PF3D7_1426200, type I protein arginine methyltransferase, Plasmodium falciparum [Q8ILK1]

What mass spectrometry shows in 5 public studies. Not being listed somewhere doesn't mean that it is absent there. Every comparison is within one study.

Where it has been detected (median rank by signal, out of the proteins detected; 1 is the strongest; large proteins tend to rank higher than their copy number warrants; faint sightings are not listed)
asexual blood stage (Plasmodium falciparum with Homo sapiens): #750 of 5900 (1 study)
cultured cells: #820 of 3800 (2 studies, 760 to 880)
stage V gametocytes: #750 of 2300 (1 study)
gametocytes: #1400 of 4300 (1 study)
cultured cells (Plasmodium falciparum with Homo sapiens): #1300 of 2500 (1 study)